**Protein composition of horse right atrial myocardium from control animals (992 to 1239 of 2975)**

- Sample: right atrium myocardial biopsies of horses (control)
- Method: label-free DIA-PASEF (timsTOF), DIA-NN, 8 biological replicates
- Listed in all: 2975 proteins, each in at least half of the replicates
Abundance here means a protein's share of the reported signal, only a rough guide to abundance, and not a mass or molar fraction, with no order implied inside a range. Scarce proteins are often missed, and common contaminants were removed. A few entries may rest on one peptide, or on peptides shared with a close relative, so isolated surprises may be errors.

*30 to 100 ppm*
- A0A3Q2HLK6 – Acyl-CoA thioesterase 6
- A0A3Q2HN80 – BolA family member 2
- A0A5F5PFM7 – Isoform of A0A5F5PTR6, Ig-like domain-containing protein
- A0A9L0SF58 – ATP synthase membrane subunit 6.8PL
- AARS1 – Isoform of F6XX28, Alanine--tRNA ligase
- ABHD14B – Isoform of A0A9L0TRM9, Abhydrolase domain containing 14B
- ACAD8 – Isoform of F6ZTZ5, Acyl-CoA dehydrogenase family member 8
- ACOX1 – Acyl-coenzyme A oxidase
- ACSF3 – Isoform of F7DM96, Acyl-CoA synthetase family member 3
- ACTN2 – Isoform of A0A3Q2I1T1, Actinin alpha 2
- ADA – Isoform of A0A9L0SKI6, Adenosine deaminase
- ADISSP – Isoform of F6Q0K8, Adipose-secreted signaling protein
- ADSS2 – Isoform of A0A3Q2KNI6, Adenylosuccinate synthetase isozyme 2
- AKAP12 – A-kinase anchoring protein 12
- ALDH3A2 – Aldehyde dehydrogenase
- AP1M1 – Isoform of F7E1T6, Adaptor related protein complex 1 subunit mu 1
- APOA4 – Isoform of F6RZ27, Apolipoprotein E
- APOO – Isoform of A0A9L0SNQ2, Apolipoprotein O
- APPL1 – Isoform of F6PPE5, Adaptor protein, phosphotyrosine interacting with PH domain and leucine zipper 1
- ARMT1 – Isoform of F6UY34, Sugar phosphate phosphatase
- ARPC1A – Isoform of A0A9L0S565, Uncharacterized protein
- ARPC1B – Isoform of A0A3Q2HCF8, Actin related protein 2/3 complex subunit 1B
- ASL – Isoform of A0A9L0RJP7, Argininosuccinate lyase
- ATP1B1 – Sodium/potassium-transporting ATPase subunit beta
- AUH – Isoform of A0A9L0SFD0, AU RNA binding methylglutaconyl-CoA hydratase
- C5 – Complement C5
- C7 – Isoform of A0A9L0TLN0, Complement C7
- CACNA2D1 – Calcium voltage-gated channel auxiliary subunit alpha2delta 1
- CAP2 – Adenylyl cyclase-associated protein
- CAPN1 – Calpain 1
- CAPNS1 – Isoform of F6RLT8, Calpain small subunit 1
- CARHSP1 – Isoform of A0A9L0SDF3, Calcium regulated heat stable protein 1
- CARNS1 – Isoform of A0A5F5PTY9, Carnosine synthase 1
- CARS2 – Isoform of A0A5F5PX68, cysteine--tRNA ligase
- CCT6A – Chaperonin containing TCP1 subunit 6A
- CCT7 – Chaperonin containing TCP1 subunit 7
- CD36 – Isoform of F6U904, CD36 molecule
- CDV3 – CDV3 homolog
- CFD – Complement factor D
- CLIP1 – Isoform of A0A3Q2HLV0, CAP-Gly domain containing linker protein 1
- CLTB – Isoform of F6YRX7, Clathrin light chain
- CLTC – Clathrin heavy chain
- CMPK1 – Isoform of A0A9L0RTE5, UMP-CMP kinase
- COL14A1 – Collagen type XIV alpha 1 chain
- COL4A1 – Isoform of A0A9L0SYP8, Collagen type IV alpha 1 chain
- COPS4 – COP9 signalosome complex subunit 4
- COPS5 – COP9 signalosome subunit 5
- COQ10A – Isoform of F6UE43, Coenzyme Q10A
- COQ8A – Coenzyme Q8A
- CORO1B – Coronin
- COX7A2 – Cytochrome c oxidase subunit 7A2
- CPNE1 – Copine 1
- CPOX – Coproporphyrinogen oxidase
- CRK – CRK proto-onco, adaptor protein
- CSF1 – Isoform of F6SXC4, Colony stimulating factor 1
- CSNK2A1 – Protein kinase domain-containing protein
- CSNK2A2 – Isoform of F6ZR68, Casein kinase 2 alpha 2
- CTPS2 – CTP synthase 2
- CYB5A – Cytochrome b5
- DCUN1D1 – Isoform of A0A9L0TD31, DCN1-like protein
- DCXR – Dicarbonyl and L-xylulose reductase
- DDB1 – Damage specific DNA binding protein 1
- DDC – Isoform of A0A9L0R596, Dopa decarboxylase
- DDX55 – Isoform of A0A9L0T9R7, ATP-dependent RNA helicase
- DHRS1 – Dehydrogenase/reductase 1
- DPP3 – Isoform of F6TNY4, Dipeptidyl peptidase 3
- DSP – Isoform of F6ZV64, Desmoplakin
- EFCAB11 – Isoform of A0A9L0TA53, EF-hand calcium binding domain 11
- EIF3B – Isoform of A0A5F5PKC1, Eukaryotic translation initiation factor 3 subunit B
- EIF3D – Eukaryotic translation initiation factor 3 subunit D
- EIF4A2 – Eukaryotic translation initiation factor 4A2
- EIF4B – Eukaryotic translation initiation factor 4B
- EIF4E – Isoform of A0A9L0S9Y6, Eukaryotic translation initiation factor 4E
- ENOPH1 – Isoform of A0A9L0RGH0, Enolase-phosphatase 1
- ENPP5 – Ectonucleotide pyrophosphatase/phosphodiesterase family member 5
- ERAP1 – Isoform of A0A9L0QXU6, Aminopeptidase
- ERP44 – Endoplasmic reticulum protein 44
- F9 – Coagulation factor IX
- FAM151B – Family with sequence similarity 151 member B
- FAM162A – Family with sequence similarity 162 member A
- FAM172A – Isoform of A0A3Q2IDV1, Family with sequence similarity 172 member A
- FAM185A – Isoform of A0A9L0SYA9, Family with sequence similarity 185 member A
- FARSB – Phenylalanine--tRNA ligase beta subunit
- FBLN1 – Fibulin-1
- FBLN2 – Fibulin 2
- FBLN5 – Fibulin 5
- FCSK – Fucose kinase
- FDX1 – Ferredoxin 1
- FHL3 – Four and a half LIM domains 3
- FHOD3 – Isoform of A0A3Q2KY05, Formin homology 2 domain containing 3
- GFM1 – Uncharacterized protein
- GGACT – Isoform of A0A9L0R2D2, Gamma-glutamylamine cyclotransferase
- GLB1 – Beta-galactosidase
- GLNB2 – Globin B2
- GLRX3 – Isoform of A0A9L0TUL0, Glutaredoxin 3
- GLUL – Glutamate-ammonia ligase
- GMDS – Isoform of A0A9L0RI63, GDP-mannose 4,6-dehydratase
- GMPR – Isoform of A0A9L0RU19, Guanosine monophosphate reductase
- GPT – alanine transaminase
- GPT2 – Glutamic--pyruvic transaminase 2
- GRK2 – Isoform of A0A9L0RS43, G protein-coupled receptor kinase
- GSPT1 – G1 to S phase transition 1
- GSTK1 – Glutathione S-transferase kappa 1
- H2AC16 – Histone H2A
- H6PD – Isoform of A0A3Q2I1G0, Hexose-6-phosphate dehydrogenase/glucose 1-dehydrogenase
- HARS1 – Histidine--tRNA ligase, cytoplasmic
- HDAC1 – Histone deacetylase 1
- HNRNPAB – Isoform of A0A9L0SWC0, Heteroous nuclear ribonucleoprotein A/B
- HNRNPK – Isoform of F6Q4Q1, Heteroous nuclear ribonucleoprotein K
- HNRNPM – Isoform of A0A9L0T5R9, Heteroous nuclear ribonucleoprotein M
- HNRNPR – Heteroous nuclear ribonucleoprotein R
- HNRNPUL2 – Isoform of A0A9L0SV08, Heterogeneous nuclear ribonucleoprotein U like 2
- HRC – Isoform of A0A9L0SB29, Histidine rich calcium binding protein
- IDO1 – Isoform of F6WI76, Indoleamine 2,3-dioxygenase 1
- IL1RAP – Isoform of F7ASE1, Interleukin 1 receptor accessory protein
- ILF2 – Isoform of F6R7X1, Interleukin enhancer binding factor 2
- IMPDH2 – Inosine monophosphate dehydrogenase 2
- ISCA2 – Isoform of A0A3Q2GX06, Iron-sulfur cluster assembly 2
- ISCU – Isoform of A0A9L0R8M6, Iron-sulfur cluster assembly enzyme
- ISYNA1 – Isoform of H9H004, Inositol-3-phosphate synthase 1
- ITGB1 – Isoform of A0A9L0TG92, Integrin subunit beta 1
- ITIH3 – Isoform of F7AE68, Inter-alpha-trypsin inhibitor heavy chain 3
- KRT82 – Isoform of F7CJ64, Keratin 82
- LAMP1 – Isoform of A0A9L0TAL9, Lysosomal associated membrane protein 1
- LAMTOR5 – Late endosomal/lysosomal adaptor, MAPK and MTOR activator 5
- LCP1 – Isoform of A0A5F5Q0H5, Lymphocyte cytosolic protein 1
- LIN7C – Lin-7 homolog C, crumbs cell polarity complex component
- LOC100061656 – Alpha-2-macroglobulin
- LOC100065786 – Small ribosomal subunit protein eS17
- LOC102150222 – Ubiquitin conjugating enzyme E2 N
- MAN2A2 – Isoform of A0A9L0T8V4, Alpha-mannosidase
- MAPK15 – Isoform of A0A9L0RBT6, mitogen-activated protein kinase
- MATR3 – Matrin 3
- MCAM – Isoform of F6QTC2, Melanoma cell adhesion molecule
- MFGE8 – Isoform of F7B0S3, Milk fat globule EGF and factor V/VIII domain containing
- MGST3 – Isoform of F6Z037, Microsomal glutathione S-transferase 3
- MMAB – Isoform of A0A5F5PJM7, Metabolism of cobalamin associated B
- MRPL24 – Mitochondrial ribosomal protein L24
- MRPL27 – Mitochondrial ribosomal protein L27
- MRPL4 – Isoform of F6WYA2, Mitochondrial ribosomal protein L4
- MRPL50 – Isoform of A0A9L0R3C9, Mitochondrial ribosomal protein L50
- MRPS11 – Isoform of A0A9L0RR50, Mitochondrial ribosomal protein S11
- MSI1 – Musashi RNA binding protein 1
- MSRA – peptide-methionine (S)-S-oxide reductase
- MSRB3 – Isoform of A0A5F5Q0N9, Peptide-methionine (R)-S-oxide reductase
- MT-ND2 – NADH-ubiquinone oxidoreductase chain 2
- MTPN – Isoform of A0A3Q2KTR9, Myotrophin
- MTRF1L – Mitochondrial translation release factor 1 like
- MYH1 – Myosin-1
- MYLK3 – Myosin light chain kinase 3
- NADK2 – Isoform of A0A3Q2GYY5, NAD(+) kinase
- NAE1 – NEDD8 activating enzyme E1 subunit 1
- NAGA – Alpha-galactosidase
- NDUFAF5 – Isoform of F7BWH1, NADH:ubiquinone oxidoreductase complex assembly factor 5
- NENF – Neudesin neurotrophic factor
- NIT1 – Nitrilase 1
- NLN – Isoform of A0A3Q2HBV2, Neurolysin
- NMNAT3 – Isoform of F6WRJ5, Nicotinamide nucleotide adenylyltransferase 3
- NPPA – Natriuretic peptides A
- NT5C1A – 5'-nucleotidase, cytosolic IA
- NUCB2 – Isoform of A0A9L0TMZ6, Nucleobindin 2
- NUDCD2 – Isoform of F7B1E3, NudC domain containing 2
- NUDT16 – Isoform of A0A9L0TS77, Nudix hydrolase 16
- NUDT5 – Nudix hydrolase 5
- OCIAD2 – OCIA domain containing 2
- OLA1 – Isoform of A0A9L0RQ09, Obg like ATPase 1
- OPA1 – Isoform of A0A9L0REY0, Dynamin-like 120 kDa protein, mitochondrial
- PAFAH1B2 – Platelet activating factor acetylhydrolase 1b catalytic subunit 2
- PALM2AKAP2 – PALM2 and AKAP2 fusion
- PFDN1 – Uncharacterized protein
- PFDN5 – Prefoldin subunit 5
- PHB1 – Prohibitin
- PHKB – Isoform of F7CHY6, Phosphorylase b kinase regulatory subunit
- PHKG2 – Phosphorylase kinase catalytic subunit gamma 2
- PLEC – Isoform of A0A9L0RSR0, Plectin
- PNPT1 – Isoform of F6TCK1, Polyribonucleotide nucleotidyltransferase 1
- PPP1R14C – Isoform of A0A9L0S131, Protein phosphatase 1 regulatory subunit 14
- PPP1R7 – Isoform of A0A9L0T576, Protein phosphatase 1 regulatory subunit 7
- PREPL – Prolyl endopeptidase
- PRMT5 – Protein arginine methyltransferase 5
- PSMB6 – Proteasome subunit beta
- PSMD1 – Isoform of A0A9L0RJ47, 26S proteasome non-ATPase regulatory subunit 1
- PSMD10 – Isoform of F6V2T7, Proteasome 26S subunit, non-ATPase 10
- PSMD9 – 26S proteasome non-ATPase regulatory subunit 9
- PTER – Phosphotriesterase-related protein
- RABGGTA – Isoform of F6WEB8, Rab geranylgeranyltransferase subunit alpha
- RANBP1 – RAN binding protein 1
- RBM8A – RNA-binding protein 8A
- RCN1 – Reticulocalbin 1
- REEP5 – Isoform of A0A9L0TBL2, Receptor accessory protein 5
- REXO2 – RNA exonuclease 2
- RFK – Isoform of A0A9L0RQ49, Uncharacterized protein
- RPL10A – Ribosomal protein L10a
- RPL26 – Isoform of A0A9L0TE82, Uncharacterized protein
- RPS10 – Isoform of A0A9L0SJ19, Ribosomal protein S10
- RPS20 – Small ribosomal subunit protein uS10
- RPS4 – Small ribosomal subunit protein eS4
- RPS9 – Ribosomal protein S9
- RTCB – Isoform of A0A9L0TGP9, RNA 2',3'-cyclic phosphate and 5'-OH ligase
- RTN4IP1 – Isoform of A0A3Q2KSF6, Reticulon 4 interacting protein 1
- S100A12 – Protein S100
- SARS1 – Isoform of A0A3Q2GVC4, serine--tRNA ligase
- SCCPDH – Isoform of F6VHF2, Saccharopine dehydrogenase (putative)
- SCLY – Isoform of A0A3Q2H2X8, Selenocysteine lyase
- SDR39U1 – Isoform of A0A9L0S8Y2, Short chain dehydrogenase/reductase family 39U member 1
- SEPTIN10 – Septin 10
- SERPINA6 – Isoform of F7DRS2, Serpin family A member 6
- SERPINB6 – Isoform of A0A9L0SEM8, Serpin family B member 6
- SERPIND1 – Serpin family D member 1
- SET – SET nuclear proto-oncogene
- SETD7 – Isoform of F7A2C5, Histone-lysine N-methyltransferase SETD7
- SF3B3 – Splicing factor 3b subunit 3
- SH3BGRL3 – SH3 domain binding glutamate rich protein like 3
- SLC29A1 – Solute carrier family 29 member 1
- SLC8A1 – Solute carrier family 8 member A1
- SLMAP – Isoform of F7BKX2, Sarcolemma associated protein
- SNTA1 – Syntrophin alpha 1
- SPAG7 – Sperm associated antigen 7
- SRSF1 – Serine/arginine-rich splicing factor 1
- SRSF7 – Isoform of A0A9L0S897, Serine and arginine rich splicing factor 7
- STBD1 – Isoform of A0A9L0RI06, Starch binding domain 1
- SUMO2 – Isoform of A0A9L0TKU7, Rad60/SUMO-like domain-containing protein
- TAF15 – Isoform of F7DSE1, TATA-box binding protein associated factor 15
- TBCB – Isoform of A0A9L0S381, Tubulin folding cofactor B
- TCAP – Titin-cap
- TFG – Isoform of F6UN76, Trafficking from ER to golgi regulator
- THBS4 – Thrombospondin 4
- THOP1 – Isoform of A0A9L0S214, Thimet oligopeptidase 1
- TKFC – Triokinase and FMN cyclase
- TMA7 – Translation machinery associated 7 homolog
- TMX4 – Thioredoxin related transmembrane protein 4
- TPP1 – Isoform of F6TJX5, Tripeptidyl peptidase 1
- TSFM – Ts translation elongation factor, mitochondrial
- TTLL12 – Tubulin tyrosine ligase like 12
- TUBB2B – Tubulin beta chain
- TXNL1 – Isoform of F6WYZ3, Thioredoxin like 1
- UBE2V1 – Ubiquitin conjugating enzyme E2 V1
- UBXN1 – UBX domain protein 1
- UGDH – UDP-glucose 6-dehydrogenase
- UROS – Isoform of F6SZ75, Uroporphyrinogen III synthase
- USP5 – Isoform of A0A9L0TL35, Ubiquitin specific peptidase 5
- VAPB – Isoform of A0A3Q2HCS2, VAMP associated protein B and C
- VCAN – Isoform of A0A5F5Q0F6, Versican
- VPS35 – Vacuolar protein sorting-associated protein 35
- VTN – Vitronectin
- WDR77 – WD repeat domain 77
- YARS2 – Isoform of A0A9L0QZW0, Tyrosine--tRNA ligase
- YWHAQ – Tyrosine 3-monooxygenase/tryptophan 5-monooxygenase activation protein theta